## FERMT2 (PH domain-containing protein) in Cavia porcellus

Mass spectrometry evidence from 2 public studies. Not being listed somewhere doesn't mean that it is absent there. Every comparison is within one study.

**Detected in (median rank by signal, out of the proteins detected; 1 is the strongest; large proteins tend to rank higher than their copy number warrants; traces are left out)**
* choroid  rank 140 of 6700 (1 study)
* sclera  rank 360 of 6100 (1 study)
* cochlea  rank 530 of 1300 (1 study)
* retina  rank 1600 of 6600 (1 study)